TCHHL1 – Trichohyalin-like protein 1, Homo sapiens

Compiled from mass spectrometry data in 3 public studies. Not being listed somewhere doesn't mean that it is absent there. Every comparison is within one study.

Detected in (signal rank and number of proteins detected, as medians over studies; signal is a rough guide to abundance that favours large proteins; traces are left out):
- organotypic epidermis: rank 1800 of 6700 (1 study)
- adrenal gland: rank 2500 of 6300 (1 study)
- iPSC-derived cardiomyocytes: rank 3200 of 6000 (1 study)